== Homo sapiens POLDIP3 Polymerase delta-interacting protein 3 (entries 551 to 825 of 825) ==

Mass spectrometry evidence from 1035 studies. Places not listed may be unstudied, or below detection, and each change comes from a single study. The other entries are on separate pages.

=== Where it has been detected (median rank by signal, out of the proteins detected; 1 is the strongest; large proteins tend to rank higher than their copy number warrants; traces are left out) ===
* HPAF-II cells — #2200 of 3400 (2 studies, 1300 to 3000)
* pancreatic cancer cells — #2900 of 6300 (3 studies, 1000 to 3400)
* glioblastoma primary cells — #2100 of 3200 (1 study)
* cancer-associated fibroblasts — #3000 of 6700 (2 studies, 2000 to 4100)
* KURAMOCHI cells — #2700 of 5100 (1 study)
* DKFZ-BT40 cells — #2800 of 5600 (1 study)
* monocyte-derived mature dendritic cells (Homo sapiens with Human alphaherpesvirus 2) — #2300 of 3900 (1 study)
* DKFZ-BT66 cells — #2800 of 5700 (1 study)
* SK-N-SH cells (Homo sapiens with Severe acute respiratory syndrome coronavirus 2) — #2600 of 4600 (1 study)
* SK-N-SH cells (Homo sapiens with West Nile virus) — #2100 of 3200 (1 study)
* dental pulp stem cells — #2500 of 4400 (1 study)
* Caki-1 cells — #2200 of 3400 (1 study)
* HCT-15 cells — #2900 of 5900 (2 studies, 1900 to 4000)
* teratoma — #2200 of 3400 (1 study)
* SW1463 cells — #3600 of 8600 (1 study)
* MDA-MB-415 cells — #2400 of 4000 (1 study)
* HGEK-16 gingival keratinocytes (Homo sapiens with Aggregatibacter aphrophilus) — #2200 of 3300 (1 study)
* HepAD38 cells — #2500 of 4400 (1 study)
* HGEK-16 gingival keratinocytes (Homo sapiens with Aggregatibacter aphrophilus with Aggregatibacter actinomycetemcomitans) — #2200 of 3300 (1 study)
* synovial membrane — #3200 of 7000 (1 study)
* trophoblast stem cells — #2800 of 5200 (2 studies, 2000 to 3600)
* GAMG cells — #3200 of 7000 (2 studies, 2100 to 4400)
* jejunal enteroids — #3200 of 6700 (1 study)
* Capan-2 cells — #2800 of 4900 (1 study)
* mature monocyte-derived dendritic cells (Homo sapiens with human herpesvirus 2) — #2400 of 3800 (1 study)
* myotubes — #2700 of 4800 (1 study)
* stem cell-derived islets — #2700 of 4700 (1 study)
* bronchial epithelial cells (Homo sapiens with Severe acute respiratory syndrome-related coronavirus) — #2900 of 5400 (1 study)
* exocrine pancreas — #3300 of 6700 (1 study)
* bronchial epithelial cells — #3000 of 5500 (1 study)
* epidermis of skin equivalent — #2400 of 3700 (1 study)
* HGEK-16 gingival keratinocytes (Homo sapiens with Aggregatibacter actinomycetemcomitans) — #2300 of 3300 (1 study)
* MFM223 and MDA-MB-231 cells — #3400 of 6900 (1 study)
* cardiac organoids — #2900 of 5200 (2 studies, 2600 to 3300)
* mature monocyte-derived dendritic cells (Homo sapiens with human herpesvirus 1) — #2500 of 3800 (1 study)
* stem cell-derived cardiomyocyte aggregates — #2600 of 4000 (1 study)
* colon — #2800 of 4600 (4 studies, 2300 to 3100)
* mammary epithelial and breast cancer cell lines — #2700 of 4300 (1 study)
* cervical squamous cell carcinoma cells — #3300 of 6300 (1 study)
* dermal lymphatic endothelial cells — #2800 of 4600 (1 study)
* synovial fibroblasts — #3200 of 6000 (1 study)
* ovarian carcinoma — #2800 of 4400 (1 study)
* IMR-90 cells — #3600 of 7500 (1 study)
* bone marrow mesenchymal stromal cells — #3200 of 5800 (1 study)
* pelvis — #3100 of 5400 (1 study)
* metastatic pancreatic ductal adenocarcinoma tumor — #3500 of 7000 (1 study)
* cultured adipocytes — #3300 of 6000 (1 study)
* blood neutrophils — #2600 of 3800 (3 studies, 2100 to 3100)
* bronchial epithelial cells (Homo sapiens with Severe acute respiratory syndrome coronavirus 2) — #3100 of 5400 (1 study)
* liver — #3300 of 6100 (5 studies, 2300 to 4000)
* kidney — #3100 of 5200 (2 studies, 2300 to 3900)
* dentate gyrus — #3000 of 4900 (1 study)
* colon mucosa — #3000 of 4900 (1 study)
* intestinal organoid monolayers (Homo sapiens with microbial community) — #3500 of 6300 (1 study)
* hippocampal graft (Homo sapiens with Mus musculus) — #3800 of 7600 (1 study)
* NCI-H292 cells — #3400 of 6000 (1 study)
* intestinal epithelial cell monolayers — #3300 of 5500 (1 study)
* exocrine pancreas parenchyma — #3400 of 5900 (1 study)
* patient-derived tumoroids — #3700 of 6600 (1 study)
* skin organoid epidermis — #3800 of 7100 (1 study)
* left ventricle — #3700 of 6700 (2 studies, 3600 to 3900)
* skeletal muscle — #3300 of 5100 (1 study)
* aortic smooth muscle cells — #3400 of 5300 (1 study)
* pancreatic stroma — #3400 of 5300 (1 study)
* A549-ACE2 cells (Homo sapiens with Severe acute respiratory syndrome-related coronavirus) — #3600 of 5700 (1 study)
* right atrium — #3400 of 5200 (1 study)
* iPSC-derived microglia — #3900 of 6700 (2 studies, 3600 to 4200)
* transplanted colon organoids — #3300 of 4700 (1 study)
* vertebra — #3800 of 5700 (1 study)
* liver metastasis — #4300 of 7000 (1 study)
* placenta barrier model — #4500 of 7200 (1 study)
* liver spheroids — #4100 of 5900 (1 study)
* choroid plexus organoids — #4300 of 6300 (1 study)
* colon goblet cells — #4700 of 6800 (1 study)
* prefrontal cortex — #5900 of 8500 (1 study)

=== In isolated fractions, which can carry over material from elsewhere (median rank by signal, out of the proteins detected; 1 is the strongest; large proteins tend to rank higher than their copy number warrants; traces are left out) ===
* HEK293F cells, nucleus — #120 of 5100 (1 study)
* HAP1 cells, nucleus — #170 of 2400 (1 study)
* RPE1 cells, chromatin — #290 of 4600 (1 study)
* HEK293F cells, microsomes — #270 of 3500 (1 study)
* fibroblasts, nucleus (Homo sapiens with Murine respirovirus) — #450 of 6600 (1 study)
* REH cells, nucleus — #220 of 1400 (1 study)
* fibroblasts, nucleus — #480 of 6600 (1 study)
* HEK293F cells, sucrose cushion pellet — #270 of 2000 (1 study)
* foreskin fibroblasts, nucleus — #460 of 4500 (1 study)
* HEK293 cells, Sarkosyl-soluble fraction — #420 of 3300 (1 study)
* KBM-7 cells, chromatin — #410 of 3200 (1 study)
* SU-DHL-5 cells, chromatin — #460 of 3400 (1 study)
* MDA-MB-231 cells, nucleus — #540 of 4600 (1 study)
* Jurkat cells, nucleus — #350 of 1900 (1 study)
* coronary artery endothelial cells, nucleus — #280 of 1200 (1 study)
* pancreatic cancer cell lines, cell surface — #480 of 3600 (1 study)
* KG-1a cells, SMA-resistant membranes — #430 of 2700 (1 study)
* HL-60 cells, nucleus — #310 of 1300 (1 study)
* HEK293 cells, chromatin — #570 of 4500 (1 study)
* fetal cortex cerebroids, soluble ECM fraction — #520 of 2800 (1 study)
* HEK293 cells, nucleoplasm — #620 of 3700 (2 studies, 330 to 900)
* U2OS cells, chromatin — #680 of 4400 (2 studies, 360 to 1000)
* HCT116 cells, nucleus — #600 of 2500 (2 studies, 530 to 670)
* iPSC-derived cardiac fibroblast matrix, decellularized extracellular matrix — #960 of 5700 (1 study)
* Huh7 cells, nucleus — #830 of 4200 (1 study)
* rhabdomyosarcoma cells, membranes — #1000 of 4500 (1 study)
* BLaER1 cells, chromatin — #1100 of 4800 (1 study)
* kidney organoids, extracellular matrix — #990 of 3500 (1 study)
* naive pluripotent stem cells, chromatin — #1300 of 5600 (1 study)
* IMR-90 cells, insoluble fraction — #1500 of 7300 (1 study)
* NGP cells, plasma membrane — #1600 of 5500 (1 study)
* engineered vascular tissue, ECM-enriched extract (guanidine) — #2000 of 7800 (1 study)

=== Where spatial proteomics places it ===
* nucleus — U2OS cells, NCI-H1975 cells, NCI-H2009 cells, NCI-H727 cells, HEK293 cells, SGBS preadipocytes, THP-1 cells, iNeurons, CFBE41o- cells

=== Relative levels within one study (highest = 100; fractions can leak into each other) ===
* bone cancer cell lines 100, endometrium cancer cell lines 75, upper aerodigestive tract cancer cell lines 71, liver cancer cell lines 69, down to pleura cancer cell lines 38
* HCC1143 cells 100, CAL-51 cells 86, HCC38 cells 83, MDA-MB-157 cells 78, down to MCF7 cells 56
* embryoid bodies 100, induced pluripotent stem cells 86, foreskin fibroblasts 58
* Kasumi-1 cells 100, SET-2 cells 90, NB4 cells 82, ML-2 cells 80, down to HL-60 cells 47
* KYSE-270 cells 100, COR-L24 cells 87, SU.86.86 cells 82, TT cells 38
* embryonic stem cells 100, 2102Ep cells 91
* induced pluripotent stem cells 100, HUVEC 46, iPSC-derived endothelial cells 38
* Jurkat cells 100, HEK293T cells 86, CAL-33 cells 82, SK-N-AS cells 48
* Hep3B cells 100, HepG2 cells 91, SNU-387 cells 81, HuH-6 cells 76, down to PLC/PRF/5 cells 34
* SK-MEL-2 cells 100, Jurkat cells 83, A431 cells 70, LPS141 cells 64, down to MCF7 cells 33
* SW1990 cells 100, MIA PaCa-2 cells 77, HPAC cells 60, Panc 10.05 cells 54, down to AsPC-1 cells 39
* Hep3B cells 100, HepG2 cells 91, SNU-387 cells 80, Huh-6 cells 75, down to PLC/PRF/5 cells 34
* GIN8 cells 100, GIN31 cells 93, astrocytes 55, GIN28 cells 42
* IGROV1 cells 100, JHOC-5 cells 94, SK-OV-3 cells 89, A2780 cells 86, down to KURAMOCHI cells 36
* fractions of neural stem cells: nucleus 100, whole 33, cytosol 15
* fractions of MDA-MB-231 cells: small extracellular vesicles 100, motile vesicles 39, blebbisomes 13

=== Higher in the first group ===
* NS1 G184R vs NS1 G184 virus (S103/I106 background), in human A549 cells: 1.8-fold (n=6)
* NS1 G184R vs NS1 G184 virus (F103/M106 background), in human A549 cells: 5.2-fold (n=6)
* NS1 G184R vs NS1 G184 virus (dsRNA-binding mutant, F103/M106 background), in human A549 cells: 1.7-fold (n=6)
* triple-negative breast tumor vs matched adjacent non-tumor tissue, in surgically resected breast tissue from patients with triple-negative breast cancer: 1.6-fold (n=9)
* development group (neonates and infants) vs children and adults, in brain microvessels isolated from post-mortem human cortex: 2.2-fold (n=10)
* active eosinophilic esophagitis vs controls without active disease, in esophageal biopsies from people: 1.7-fold (n=15)
* Barrett's esophagus vs normal esophagus, in esophageal biopsies from humans: 2.1-fold (n=5)
* HNF4A DNA-binding domain deletion vs wild type, at day 9, in hepatic progenitor cells (day 9 of differentiation) derived from human embryonic stem cells: 1.7-fold (n=4)
* passage 0 vs day 17 of differentiation, in human induced pluripotent stem cells differentiated into keratinocytes in culture: 1.7-fold (n=5)
* day 4 of differentiation vs day 0 iPSCs, in human Ff-I01 iPSCs differentiated into hepatocyte-like cells in 2D culture: 1.4-fold (n=2)
* day 7 of differentiation vs day 0 iPSCs, in human Ff-I01 iPSCs differentiated into hepatocyte-like cells in 2D culture: 2.2-fold (n=3)
* day 9 of differentiation vs day 0 iPSCs, in human Ff-I01 iPSCs differentiated into hepatocyte-like cells in 2D culture: 1.6-fold (n=3)
* day 11 of differentiation vs day 0 iPSCs, in human Ff-I01 iPSCs differentiated into hepatocyte-like cells in 2D culture: 1.6-fold (n=3); this study has 2 more such comparisons
* hepatocellular carcinoma tumor vs adjacent non-tumor tissue, in liver tissue from patients with hepatocellular carcinoma: 2.1-fold (n=124)
* LNCaP prostate cancer cells vs benign RWPE-1 cells, both in MEM, in human LNCaP prostate cancer cells vs human RWPE-1 benign prostate epithelial cells: 1.6-fold (n=3)
* MDA-MB-231 triple-negative breast cancer cells vs non-tumorigenic MCF-10A cells, in human MDA-MB-231 breast cancer cells vs human MCF-10A breast epithelial cells: 2.5-fold (n=9)
* pancreatoblastoma vs acinar cell carcinoma, in formalin-fixed paraffin-embedded pancreas tissue from people: 2.2-fold (n=10)
* signet ring carcinoma cells vs non-cancerous epithelial cells, in laser-microdissected cells from formalin-fixed prostate tissue of a patient with signet ring cell carcinoma: 1.6-fold (n=3)

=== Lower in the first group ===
* PeS-9 (4 µM, 48 h) vs DMSO vehicle, in human 22Rv1 prostate cancer cells: 2.6-fold (n=3)
* PR8 wild-type influenza A virus infection vs mock, in human A549 cells: 2.1-fold (n=6)
* PR8 virus with NS1 F103/M106 infection vs mock, in human A549 cells: 6.2-fold (n=6)
* bleomycin (60 ug/mL, 72 h) vs DMSO control, in human A549 lung adenocarcinoma cells: 1.7-fold (n=5)
* osteogenic induction for 14 days vs growth medium (day 0), mock control cells, in human ASC/TERT1 adipose-derived mesenchymal stem cells carrying an empty vector: 1.5-fold (n=3)
* prototypic OROV BeAn infection vs mock, in brain organoids derived from human induced pluripotent stem cells: quantified only in Mock (n=3)
* novel reassortant OROV infection vs mock, in brain organoids derived from human induced pluripotent stem cells: 6.2-fold (n=3)
* day 120 vs day 0 of differentiation, in human cerebral organoids derived from stem cells: 1.3-fold (n=4)
* cortical organoids (IDMA medium) vs undifferentiated iPSCs, in 10-week cortical organoids differentiated from human induced pluripotent stem cells vs human induced pluripotent stem cells (UCLiOO017-A-1 line): 1.7-fold (n=3)
* cortical organoids (BrainPhys medium) vs undifferentiated iPSCs, in 10-week cortical organoids differentiated from human induced pluripotent stem cells vs human induced pluripotent stem cells (UCLiOO017-A-1 line): 11-fold (n=3)
* 60 days of differentiation vs undifferentiated stem cells, in human neocortex-derived neuroepithelial stem cell cultures: 1.9-fold (n=3)
* 90 days of differentiation vs undifferentiated stem cells, in human neocortex-derived neuroepithelial stem cell cultures: 2-fold (n=3)
* 120 days of differentiation vs undifferentiated stem cells, in human neocortex-derived neuroepithelial stem cell cultures: 1.6-fold (n=2)
* menadione vs untreated, in human DU145 prostate cancer cells: 1.8-fold (n=4)
* 5 µM FRB44 vs untreated, in patient-derived GNS166 glioma stem cells cultured as adherent neural stem cell cultures: 1.8-fold (n=4)
* 5 µM FRB56 vs untreated, in patient-derived GNS166 glioma stem cells cultured as adherent neural stem cell cultures: 1.8-fold (n=4)
* gefitinib-resistant HCC827/GR vs parental HCC827, in human HCC827 lung adenocarcinoma cells: 2.9-fold (n=3)
* Httex1 72Q vs Httex1 16Q, in urea-soluble insoluble fraction of human HEK293 cells transfected with huntingtin exon 1 constructs: 1.7-fold (n=3)
* 14 days on 3D PDMS scaffolds vs day 0, in CD34-positive hematopoietic stem cells from mobilized peripheral blood of healthy donors, expanded in vitro: 2-fold (n=4)
* day 12 of hepatogenic differentiation vs day 0 undifferentiated, in human induced pluripotent stem cells undergoing hepatogenic differentiation: 2.6-fold (n=4)
* day 12 of HC3X differentiation vs day 0 undifferentiated, in human induced pluripotent stem cells undergoing hepatogenic differentiation: 3.5-fold (n=4)
* day 20 of HC3X differentiation vs day 0 undifferentiated, in human induced pluripotent stem cells undergoing hepatogenic differentiation: 3.9-fold (n=4)
* ionizing radiation-induced senescence vs proliferating cells, in human hTERT RPE-1 retinal pigment epithelial cells: 3.2-fold (n=4)
* Zika virus infection vs mock, in empty-vector control cells, in human Huh7.5 hepatoma cells transduced with lentivirus: 2.9-fold (n=4)
* dengue virus 2 infection vs mock, in empty-vector control cells, in human Huh7.5 hepatoma cells transduced with lentivirus: 1.6-fold (n=5)
* day 7 vs day 0 of differentiation, in human imBMEP-A immortalized bone marrow erythroid progenitor cells: 3.7-fold (n=8)
* replicative senescent vs proliferative, in NP-40-insoluble fraction of human IMR90 lung fibroblasts: 1.6-fold (n=4)
* replicative senescent vs proliferative, both ATP-supplemented, in NP-40-insoluble fraction of human IMR90 lung fibroblasts: 1.6-fold (n=4)
* replicative senescent vs proliferative, in total lysate of human IMR90 lung fibroblasts: 1.5-fold (n=4)
* Inflachromene (5 days) vs untreated, in proliferative early-passage human IMR90 lung fibroblasts: 1.7-fold (n=3)
* induced hepatocytes vs iPSCs, both control, in induced hepatocytes differentiated from human iPSCs in culture vs human induced pluripotent stem cells: 1.8-fold (n=5)
* Ngn2-induced neurons (18 days) vs hiPSCs, in human hiPSC-derived Ngn2-induced neurons vs human hiPSCs: 1.6-fold (n=2)
* differentiation time point 10 vs time point 1, in human iPSC-derived NGN2-induced glutamatergic neurons: 2.5-fold (n=2)
* 9 days of differentiation vs undifferentiated iPSCs, in human iPSC-derived NGN2-induced glial-free excitatory neurons (igNeurons) differentiated from iPSCs: 2.1-fold (n=3)
* day 40 neurons vs undifferentiated iPSCs, in human iPSC-derived NGN2-induced glial-free excitatory neurons (igNeurons) differentiated from iPSCs: 7.5-fold (n=3)
* day 7 of neuronal induction vs undifferentiated iPSCs, in human iPSC-derived cells carrying doxycycline-inducible NGN2, cultured feeder-free: 2-fold (n=3)
* day 14 of neuronal induction vs undifferentiated iPSCs, in human iPSC-derived cells carrying doxycycline-inducible NGN2, cultured feeder-free: 2-fold (n=3)
* day 60 vs day 5 of maturation, cTnC D65A mutant, in human iPSC-derived cardiomyocytes: 3.2-fold (n=3)
* iPSC-derived endothelial cells (day 21) vs undifferentiated iPSCs, in human iPSC-derived endothelial cells vs human induced pluripotent stem cells: 2.5-fold (n=3)
* day 17 of differentiation vs day 0, in human induced pluripotent stem cells differentiated into keratinocytes in culture: 2.6-fold (n=5)
* day 10 of neuronal differentiation vs undifferentiated iPSCs, in human KOLF2.1J iPSCs differentiated into neurons in culture: 1.9-fold (n=5)
* day 14 of neuronal differentiation vs undifferentiated iPSCs, in human KOLF2.1J iPSCs differentiated into neurons in culture: 2.1-fold (n=5)
* day 21 of neuronal differentiation vs undifferentiated iPSCs, in human KOLF2.1J iPSCs differentiated into neurons in culture: 2.2-fold (n=5)
* day 28 of neuronal differentiation vs undifferentiated iPSCs, in human KOLF2.1J iPSCs differentiated into neurons in culture: 2.4-fold (n=5)
* H1N1 (MOI 5, 48 h) vs mock infection, in human iPSC-derived (KOLF2.1J) neurons differentiated for 21 days: 1.6-fold (n=3)
* H1N1 (MOI 5, 5 days) vs mock infection, in human iPSC-derived (KOLF2.1J) neurons differentiated for 21 days: 2.1-fold (n=3)
* HSV-1 (MOI 0.1, 5 days) vs mock infection, in human iPSC-derived (KOLF2.1J) neurons differentiated for 21 days: 1.9-fold (n=3)
* chronic BRAF-inhibitor resistant vs parental, both DMSO-treated, in human K029A melanoma cells: 1.6-fold (n=3)
* hypoxia (1% O2, 48 h) vs normoxia at day 20, in iPSC-derived kidney organoids at day 20 of differentiation: 1.7-fold (n=4)
* compound T (48 h) vs DMSO, in human LNCaP cells: 2.7-fold (n=3)
* day 15 of differentiation vs day 0, wild type, in human LUHMES cells differentiated towards neurons in culture: 1.7-fold (n=3)
* CL1-5 cell line vs CL1-0 cell line, in membrane proteins from human lung adenocarcinoma cell lines: quantified only in CL1-0 (n=3)
* co-culture with neural progenitor cells vs spheroids alone, in human MCF-7 breast cancer cells FACS-sorted from 3D spheroids: 1.4-fold (n=4)
* palbociclib (7 days) vs DMSO, in serum-containing medium, in human MDA-MB-231 breast cancer cells: 1.5-fold (n=2)
* palbociclib (7 days) vs DMSO, serum-free medium for the last 24 h, in human MDA-MB-231 breast cancer cells: 1.4-fold (n=3)
* actinomycin D (18 h) vs untreated, in human MDA-MB-231 breast cancer cells: 5.9-fold (n=5)
* PROTAC 43 pretreatment vs DMSO pretreatment, both followed by a1dj (10 nM, 2 h), in human MV4-11 leukemia cells: 1.5-fold (n=4)
* day 10 vs day 1 of differentiation, without IGF1, in primary human myotubes differentiated in culture from skeletal muscle myoblasts in serum-free medium: 1.6-fold (n=4)
* day 10 vs day 1 of differentiation, with IGF1, in primary human myotubes differentiated in culture from skeletal muscle myoblasts in serum-free medium: 2-fold (n=4)
* wheldone (1 µM, 24 h) vs DMSO, in human OV231 ovarian cancer cells: 1.5-fold (n=3)
* wheldone (1 µM, 24 h) vs DMSO, in human OVCAR3 ovarian cancer cells: 1.5-fold (n=3)
* 5 uM brequinar (7 days) vs DMSO, in human PaTu-8902 pancreatic cancer cells: 1.3-fold (n=3)
* ZNF217 knockout vs wild type, in human RC-K8 lymphoma cell clones: 1.4-fold (n=4)
* day 8 vs day 0 of neuronal induction, 2D culture, in human ReNcell neural stem cells differentiated into neurons: 1.4-fold (n=2)
* day 18 vs day 0 of neuronal induction, 2D culture, in human ReNcell neural stem cells differentiated into neurons: 1.9-fold (n=2)
* day 3 vs day 0 of neuronal induction, 3D culture, in human ReNcell neural stem cells differentiated into neurons: 1.5-fold (n=2)
* day 8 vs day 0 of neuronal induction, 3D culture, in human ReNcell neural stem cells differentiated into neurons: 1.6-fold (n=2)
* day 18 vs day 0 of neuronal induction, 3D culture, in human ReNcell neural stem cells differentiated into neurons: 2.1-fold (n=2)
* 6 h recovery vs no recovery after 1.75 mM formaldehyde, wild type, in DNA-cross-linked proteins purified (PxP) from human RPE1 cells: 2.9-fold (n=3)
* Semliki Forest virus infection vs mock, in human THP-1 cells: 3.1-fold (n=4)
* MVA infection (12 h) vs mock-infected (12 h), in PMA-differentiated human THP-1 macrophages: 1.5-fold (n=2)
* MVA infection with cytosine arabinoside (12 h) vs mock-infected (12 h), in PMA-differentiated human THP-1 macrophages: 1.4-fold (n=2)
* heat-inactivated MVA (12 h) vs mock-infected (12 h), in PMA-differentiated human THP-1 macrophages: 1.3-fold (n=2)
* PMA-differentiated M0 macrophages vs undifferentiated THP-1 monocytes, in PMA-differentiated human THP-1 macrophages vs human THP-1 cells: 1.6-fold (n=3)
* 2% DMSO vs N2B27 medium without DMSO, in human naive pluripotent stem cells differentiated in 2D culture toward trophectoderm: 1.9-fold
* aging vs control, in human WI-38 fibroblast cells: 2.7-fold

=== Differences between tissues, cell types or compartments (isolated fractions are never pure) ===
* embryonal carcinoma cells vs foreskin fibroblasts, in Homo sapiens: quantified only in EC cells (n=3)
* nucleus vs cytosol, resting cells, in Homo sapiens CD4+ T cells: 7.5-fold higher (n=3)
* nucleus vs cytoplasm in mock-infected cells, in Homo sapiens cultured cells: 35-fold higher (n=4)
* embryonic stem cells vs foreskin fibroblasts, in Homo sapiens: quantified only in hESCs (n=3)
* fibroblasts vs embryonic stem cells, in Homo sapiens: 1.9-fold lower (n=3)
* fibroblasts vs iPSCs, in Homo sapiens: 1.4-fold lower (n=3)
* foreskin fibroblasts vs H9 embryonic stem cells, in Homo sapiens: 1.4-fold lower (n=3)
* foreskin fibroblasts vs HS980 embryonic stem cells, in Homo sapiens: 1.4-fold lower (n=3)
* nuclear vs cytoplasmic fraction, mock-infected, in Homo sapiens foreskin fibroblasts: 66-fold higher (n=3)
* nuclear fraction vs cytoplasmic fraction, in Homo sapiens HEK293F cells: 70-fold higher (n=4)
* HUVECs vs iPSCs, in Homo sapiens: 2.2-fold lower (n=3)
* neurites vs somata, wild-type ZNF804A, in Homo sapiens iPSC-derived cortical neurons: 2-fold lower (n=5)
* 30,000 g pellet vs 10,000 g pellet, in extracellular vesicles from conditioned medium of human Jurkat cells: 2-fold lower (n=3)
* 100,000 g pellet vs 10,000 g pellet, in extracellular vesicles from conditioned medium of human Jurkat cells: 2.1-fold lower (n=3)
* KURAMOCHI vs NIHOVCAR3 cells, in Homo sapiens: 1.8-fold lower (n=6)
* KURAMOCHI vs CAOV3 cells, in Homo sapiens: 2.2-fold lower (n=6)
* CD44-negative GLAST-negative oligodendrocyte-like cells vs CD44-positive GLAST-positive astrocyte-like cells, in sorted cells of the IDH1-mutant astrocytoma-derived line LGG275 after growth factor withdrawal: 1.6-fold higher (n=3)
* MCF-7 vs HEK293 cells, in Homo sapiens: 3-fold lower (n=3)
* MoVes vs small EVs, in extracellular vesicles from human MDA-MB-231 breast cancer cells: 2.5-fold lower (n=3)
* nucleus vs whole cell input, in human neural stem cells: 2.7-fold higher (n=4)
* nucleus vs cytosol, in human neural stem cells: 5.6-fold higher (n=4)
* SCC-25 cells vs HSC-6 cells, in Homo sapiens: 2.4-fold lower (n=3)
* skull vs pelvis, in Homo sapiens: 1.7-fold lower (n=15)

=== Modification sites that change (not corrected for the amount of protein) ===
* K332 acetylation (Q9BY77): HDAC3 knockout with catalytically inactive HDAC3 vs wild type, in human HAP1 cells: 1.5-fold higher (n=3)
* S127 phosphorylation (Q9BY77): 4 days vs 0 min of differentiation, in human pluripotent stem cells differentiating into cerebral organoids: 1.6-fold higher (n=4)
* S127 phosphorylation (Q9BY77): 8 days vs 0 min of differentiation, in human pluripotent stem cells differentiating into cerebral organoids: 1.4-fold higher (n=4)
* S204 phosphorylation (Q9BY77): 10% serum (10 min) vs untreated, in human HaCaT cells: 22-fold higher (n=4)
* S275 phosphorylation (Q9BY77): 30 min anti-IgM stimulation vs unstimulated, both with DMSO solvent, in human BL-2 Burkitt lymphoma cells: 1.9-fold higher (n=2)
* S275 phosphorylation (Q9BY77): 10% serum (10 min) vs untreated, in human cardiac myocytes (HCM) in culture: 3-fold higher (n=4)
* S275 phosphorylation (Q9BY77): 10% serum (10 min) vs untreated, in human DLD-1 cells: 2.1-fold higher (n=4)
* S275 phosphorylation (Q9BY77): 10% serum (10 min) vs untreated, in human HaCaT cells: 2.4-fold higher (n=4)
* S275 phosphorylation (Q9BY77): 10% serum (10 min) vs untreated, in human ML-1 cells: 1.6-fold higher (n=4)
* S368 phosphorylation (Q9BY77): 30 min anti-IgM stimulation vs unstimulated, both with DMSO solvent, in human BL-2 Burkitt lymphoma cells: 1.6-fold lower (n=2)
* S368 phosphorylation (Q9BY77): vvDD-IL2 vaccinia virus infection vs mock, in human PANC-1 pancreatic carcinoma cells: 1.5-fold lower (n=4)
* S368 phosphorylation (Q9BY77): DYRK1B-SFB overexpression (doxycycline, 36 h) vs DYRK1B control line, in human RPE1 epithelial cells: 1.6-fold higher (n=2)
* S368 phosphorylation (Q9BY77): DYRK1A(WT)-SFB overexpression vs parental, in human RPE-1 retinal pigment epithelial cells: 2.4-fold lower (n=4)
* S368 phosphorylation (Q9BY77): kinase-dead DYRK1A(K188R)-SFB vs wild-type DYRK1A-SFB overexpression, in human RPE-1 retinal pigment epithelial cells: 2.8-fold higher (n=4)
* S368 phosphorylation (Q9BY77): 8 days vs 0 min of differentiation, in human pluripotent stem cells differentiating into cerebral organoids: 1.5-fold lower (n=4)
* S368 phosphorylation (Q9BY77): LB-100 (4 µM, 12 h) vs untreated, in human SW-480 colorectal adenocarcinoma cells: 1.6-fold higher (n=4)
* S368 phosphorylation (Q9BY77): 10 µM ALGERNON (72 h) vs untreated, in human U251 glioblastoma cells: 1.7-fold higher (n=4)
* S370 phosphorylation (Q9BY77): 30 min anti-IgM stimulation vs unstimulated, both with DMSO solvent, in human BL-2 Burkitt lymphoma cells: 1.4-fold lower (n=2)
* S370 phosphorylation (Q9BY77): 4 days vs 0 min of differentiation, in human pluripotent stem cells differentiating into cerebral organoids: 2.5-fold lower (n=4)
* S370 phosphorylation (Q9BY77): 8 days vs 0 min of differentiation, in human pluripotent stem cells differentiating into cerebral organoids: 2.1-fold lower (n=4)
* S383 phosphorylation (Q9BY77): 30 min anti-IgM stimulation vs unstimulated, both with DMSO solvent, in human BL-2 Burkitt lymphoma cells: 1.3-fold higher (n=2)
* S383 phosphorylation (Q9BY77): 10% serum (10 min) vs untreated, in human cardiac myocytes (HCM) in culture: 42-fold higher (n=4)
* S383 phosphorylation (Q9BY77): 10% serum (10 min) vs untreated, in human DLD-1 cells: 7.1-fold higher (n=4)
* S383 phosphorylation (Q9BY77): Salmonella infection for 2 h vs 30 min, in human HCT116 cells: 1.9-fold lower (n=3)
* S383 phosphorylation (Q9BY77): SCF (30 min) vs untreated, in human skin-derived mast cells cultured from skin: 3.2-fold higher (n=3)
* S383 phosphorylation (Q9BY77): SCF (30 min) vs untreated, in human skin-derived mast cells cultured from foreskin tissue: 3.2-fold higher (n=3)
* S385 phosphorylation (Q9BY77): HBSS starvation (1 h) vs fed DMEM, in human A549 cells: 2.5-fold lower (n=6)
* S385 phosphorylation (Q9BY77): 30 min anti-IgM stimulation vs unstimulated, both with DMSO solvent, in human BL-2 Burkitt lymphoma cells: 1.3-fold higher (n=2)
* S385 phosphorylation (Q9BY77): rapamycin vs DMSO, both with anti-IgM, in human BL-2 Burkitt lymphoma cells: 2.2-fold lower (n=2)
* S44 phosphorylation (Q9BY77): DYRK1B-SFB overexpression (doxycycline, 36 h) vs DYRK1B control line, in human RPE1 epithelial cells: 1.3-fold higher (n=2)
* S44 phosphorylation (Q9BY77): DYRK1A(WT)-SFB overexpression vs parental, in human RPE-1 retinal pigment epithelial cells: 1.8-fold lower (n=4)
* S44 phosphorylation (Q9BY77): kinase-dead DYRK1A(K188R)-SFB vs wild-type DYRK1A-SFB overexpression, in human RPE-1 retinal pigment epithelial cells: 1.6-fold higher (n=4)
* T138 phosphorylation (Q9BY77): 10% serum (10 min) vs untreated, in human MIA PaCa-2 cells: 2.6-fold lower (n=4)
* T140 phosphorylation (Q9BY77): vvDD-IL2 vaccinia virus infection vs mock, in human PANC-1 pancreatic carcinoma cells: 2-fold lower (n=4)